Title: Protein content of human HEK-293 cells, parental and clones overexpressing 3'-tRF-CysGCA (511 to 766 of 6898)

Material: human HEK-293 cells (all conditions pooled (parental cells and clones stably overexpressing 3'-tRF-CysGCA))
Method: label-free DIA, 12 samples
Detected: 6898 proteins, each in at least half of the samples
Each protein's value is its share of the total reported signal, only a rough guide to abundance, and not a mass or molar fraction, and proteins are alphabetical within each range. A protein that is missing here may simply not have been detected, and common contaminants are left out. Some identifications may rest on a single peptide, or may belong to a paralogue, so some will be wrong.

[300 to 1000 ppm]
PSMA6 [P60900]

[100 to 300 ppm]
AARS1 [P49588]
ACAT1 [P24752]
ACO2 [Q99798]
ACOT7 [O00154]
ACTN1 [P12814]
ACTR1A/ACTR1B [P61163]
ACTR3 [P61158]
ADSS2 [P30520]
AK2 [P54819]
ALDH18A1 [P54886]
ANP32E [Q9BTT0]
ANXA11 [P50995]
AP1B1/AP2B1 [Q10567]
AP2B1 [P63010]
AP3D1 [O14617]
APRT [P07741]
ARF4 [P18085]
ARPC4 [P59998]
ATL2 [Q8NHH9]
ATP1B1 [P05026]
ATP6V1A [P38606]
BCLAF1 [Q9NYF8]
BLMH [Q13867]
BMS1 [Q14692]
CALU [O43852]
CAP1 [Q01518]
CAPZA1 [P52907]
CAPZB [P47756]
CBR1 [P16152]
CCDC124 [Q96CT7]
CDK1 [P06493]
CENPF [P49454]
CHEK2 [O96017]
CIRBP [Q14011]
CLNS1A [P54105]
CLTA [P09496]
CNPY2 [Q9Y2B0]
COPA [P53621]
CORO1C [Q9ULV4]
COX5A [P20674]
COX6C [P09669]
CPD [O75976]
CPNE3 [O75131]
CPSF1 [Q10570]
CPSF6 [Q16630]
CREBZF [Q9NS37]
CTTN [Q14247]
CUL3 [Q13618]
CYC1 [P08574]
CYCS [P99999]
DARS1 [P14868]
DAZAP1 [Q96EP5]
DDX1 [Q92499]
DDX18 [Q9NVP1]
DDX39A [O00148]
DDX4/DDX3Y/DDX3X [Q9NQI0]
DDX6 [P26196]
DEK [P35659]
DHX16/DHX15/DHX8 [O60231]
ECI2 [O75521]
EIF2A [Q9BY44]
EIF2S2 [P20042]
EIF3C/EIF3CL [Q99613]
EIF3E [P60228]
EIF3F [O00303]
EIF3H [O15372]
EIF3J [O75822]
EIF3K [Q9UBQ5]
EIF3M [Q7L2H7]
EIF4G1 [Q04637]
ELOB [Q15370]
EMG1 [Q92979]
ENY2 [Q9NPA8]
EPRS1 [P07814]
EWSR1 [Q01844]
FARSA [Q9Y285]
FEN1 [P39748]
FKBP10 [Q96AY3]
FKBP8 [Q14318]
FLNB/FLNA [O75369]
G6PD [P11413]
GALNT2 [Q10471]
GARS1 [P41250]
GCFC2 [P16383]
GMPS [P49915]
GNAI3 [P08754]
GNG12 [Q9UBI6]
GOT1 [P17174]
GPRC5C [Q9NQ84]
GRWD1 [Q9BQ67]
H2AZ1/H2AZ2 [P0C0S5]
HACD3 [Q9P035]
HADHA [P40939]
HAT1 [O14929]
HDGFL2 [Q7Z4V5]
HLA-B/HLA-A [P01889]
HM13 [Q8TCT9]
HMGB2 [P26583]
HMGB3 [O15347]
HNRNPDL [O14979]
HNRNPH2 [P55795]
HNRNPUL1 [Q9BUJ2]
HNRNPUL2 [Q1KMD3]
HSD17B4 [P51659]
HSP90AB4P [Q58FF6]
HSPH1 [Q92598]
HYOU1 [Q9Y4L1]
IARS1 [P41252]
IGF2BP3 [O00425]
IMMT [Q16891]
IPO4 [Q8TEX9]
IPO5 [O00410]
IQGAP1 [P46940]
IRF2BP2 [Q7Z5L9]
ISOC1 [Q96CN7]
KPNA6/KPNA1/KPNA5 [O60684]
LETM1 [O95202]
LGALS3BP [Q08380]
LMAN2 [Q12907]
LMNA [P02545]
LSM4 [Q9Y4Z0]
LUC7L/LUC7L2 [Q9NQ29]
MAP1B [P46821]
MAP4 [P27816]
MAPRE1 [Q15691]
MAT2A [P31153]
MCM4 [P33991]
MCM6 [Q14566]
MDC1 [Q14676]
MGST2 [Q99735]
MLEC [Q14165]
MORC2 [Q9Y6X9]
MRPL12 [P52815]
MRPL19 [P49406]
MSH2 [P43246]
MT-ATP6 [P00846]
NAE1 [Q13564]
NARS1 [O43776]
NCAPD2 [Q15021]
NDUFB9 [Q9Y6M9]
NEU1 [Q99519]
NTPCR [Q9BSD7]
NUCKS1 [Q9H1E3]
NUDT19 [A8MXV4]
NUP107 [P57740]
OAT [P04181]
OSBP [P22059]
PARK7 [Q99497]
PDHA1/PDHA2 [P08559]
PEPD [P12955]
PFAS [O15067]
PFKM/PFKL/PFKP [P08237]
PFKP [Q01813]
PGM1 [P36871]
PGRMC2/PGRMC1 [O15173]
PICALM [Q13492]
POLD1 [P28340]
POLR1A [O95602]
POLR2G [P62487]
PRDX4 [Q13162]
PSAT1 [Q9Y617]
PSMA5 [P28066]
PSMB2 [P49721]
PSMB3 [P49720]
PSMB5 [P28074]
PSMD3 [O43242]
PSMD6 [Q15008]
PSMD8 [P48556]
PSME1 [Q06323]
PSME2 [Q9UL46]
PSME3 [P61289]
PUF60 [Q9UHX1]
RAB1A/RAB1B [P62820]
RAB21 [Q9UL25]
RAB2A/RAB2B [P61019]
RAB3GAP2 [Q9H2M9]
RAB6A [P20340]
RALYL [Q86SE5]
RANGAP1 [P46060]
RCN1 [Q15293]
RCN2 [Q14257]
RDH11 [Q8TC12]
RNPEP [Q9H4A4]
RNPS1 [Q15287]
RPA1 [P27694]
RPL10A [P62906]
RPL15 [P61313]
RPL17 [P18621]
RPL18 [Q07020]
RPL23A [P62750]
RPL27 [P61353]
RPL36 [Q9Y3U8]
RPL6 [Q02878]
RPL8 [P62917]
RPL9 [P32969]
RPN2 [P04844]
RPS12 [P25398]
RPS23 [P62266]
RPS27A [P62979]
RRM2 [P31350]
RRP9 [O43818]
SAE1 [Q9UBE0]
SAR1A [Q9NR31]
SAR1B/SAR1A [Q9Y6B6]
SARNP [P82979]
SARS1 [P49591]
SEC22B [O75396]
SEC23B/SEC23A [Q15437]
SEPTIN2 [Q15019]
SEPTIN9 [Q9UHD8]
SERPINB6 [P35237]
SERPINH1 [P50454]
SF3A2 [Q15428]
SF3B1 [O75533]
SGTA [O43765]
SLC1A5 [Q15758]
SLC38A2 [Q96QD8]
SMAP2 [Q8WU79]
SMARCD2 [Q92925]
SND1 [Q7KZF4]
SNRNP200 [O75643]
SNRPD1 [P62314]
SNRPE [P62304]
SPTBN1 [Q01082]
SRSF12/SRSF10 [Q8WXF0]
SURF4 [O15260]
TBCA [O75347]
TBRG4 [Q969Z0]
TECR [Q9NZ01]
TFRC [P02786]
TLN1 [Q9Y490]
TMEM109 [Q9BVC6]
TMX1 [Q9H3N1]
TNPO1 [Q92973]
TPBG [Q13641]
TPM4 [P67936]
TSPAN3 [O60637]
TTLL12 [Q14166]
TUBB2B [Q9BVA1]
TUBB6 [Q9BUF5]
TXN [P10599]
UBE2K [P61086]
UBE2M [P61081]
UBE2N [P61088]
UBE2V1/UBE2V2 [Q13404]
UBQLN4/UBQLN1 [Q9NRR5]
UFD1 [Q92890]
UQCRFS1P1/UQCRFS1 [P0C7P4]
VAT1 [Q99536]
WARS1 [P23381]
WIPF2 [Q8TF74]
XPO7 [Q9UIA9]
YTHDF2 [Q9Y5A9]
YWHAH [Q04917]
ZNF428 [Q96B54]